# CTHT_0032020 (Dihydrolipoyllysine-residue acetyltransferase component of pyruvate dehydrogenase complex, mitochondrial) in Chaetomium thermophilum

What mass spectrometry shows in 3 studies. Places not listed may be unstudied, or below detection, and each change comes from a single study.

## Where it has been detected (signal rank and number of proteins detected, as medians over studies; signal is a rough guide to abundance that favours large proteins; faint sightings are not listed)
• cultured cells: no. 190 of 5000 (1 study)
• mycelium: no. 170 of 3700 (1 study)

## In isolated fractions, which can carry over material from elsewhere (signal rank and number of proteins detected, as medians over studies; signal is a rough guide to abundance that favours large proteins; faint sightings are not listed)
• cultured cells, high-molecular-weight SEC fractions: no. 200 of 3000 (1 study)